Equus caballus DIAPH1 – diaphanous-related formin 1

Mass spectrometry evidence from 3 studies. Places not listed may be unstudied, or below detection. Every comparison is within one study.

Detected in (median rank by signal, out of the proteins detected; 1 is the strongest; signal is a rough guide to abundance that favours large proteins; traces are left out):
- synovial fluid: rank 360 of 670 (1 study)
- right atrium: rank 1600 of 4800 (1 study)
- right ventricle: rank 1600 of 4600 (1 study)
- left atrium: rank 1700 of 4500 (1 study)
- left ventricle: rank 1700 of 4500 (1 study)
- superficial digital flexor tendon: rank 3200 of 4600 (1 study)